== Ras-related protein RABA1b (RABA1B) in Arabidopsis thaliana [Q39222] ==

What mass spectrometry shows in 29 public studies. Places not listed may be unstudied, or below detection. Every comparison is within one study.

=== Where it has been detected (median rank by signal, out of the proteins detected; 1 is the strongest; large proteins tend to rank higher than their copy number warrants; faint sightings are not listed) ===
- root	no. 750 of 6200 (4 studies, 250 to 1900)
- dry seed	no. 620 of 2800 (1 study)
- shoot	no. 1200 of 4100 (4 studies, 940 to 1500)
- leaf epidermis	no. 1600 of 3700 (1 study)
- seedling	no. 1900 of 4300 (9 studies, middle half 1300 to 2500)
- seed	no. 2800 of 7800 (1 study)
- leaf epidermis (Arabidopsis thaliana with Fusarium graminearum)	no. 1900 of 3600 (1 study)
- whole plant	no. 2200 of 4600 (5 studies, 1000 to 5900)
- cell suspension culture	no. 2600 of 4800 (1 study)
- cultured cells	no. 2300 of 3500 (3 studies, 340 to 2800)

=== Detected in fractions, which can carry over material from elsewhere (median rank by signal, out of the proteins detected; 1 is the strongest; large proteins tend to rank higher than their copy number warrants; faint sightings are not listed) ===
- leaf, membranes	no. 320 of 2600 (1 study)
- root, plasma membrane	no. 440 of 4800 (1 study)

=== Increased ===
- imbibed (48 h) vs after-ripened seeds, monosomal fraction, in seeds of Arabidopsis thaliana accession Cvi-0: 2.7-fold (n=3)

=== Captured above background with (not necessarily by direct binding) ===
- GFP-FREE1 pull-down vs GFP alone, in anti-GFP pull-downs from Arabidopsis thaliana seedlings: quantified only in GFP-FREE1 (n=3)